Krt4, Keratin, type II cytoskeletal 4, Mus musculus

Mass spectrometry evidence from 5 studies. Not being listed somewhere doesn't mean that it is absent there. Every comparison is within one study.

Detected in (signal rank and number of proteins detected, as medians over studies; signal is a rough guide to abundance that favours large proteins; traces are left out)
- saliva | rank 3 of 2700 (1 study)
- oral lavage | rank 7 of 200 (1 study)
- tear fluid | rank 280 of 1100 (1 study)
- cornea | rank 280 of 1000 (2 studies, 230 to 340)
- cornea (Mus musculus with Homo sapiens) | rank 300 of 830 (1 study)

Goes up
- aged vs young, in males [tear fluid of C57BL/6 mice]: 2.6× (n=11)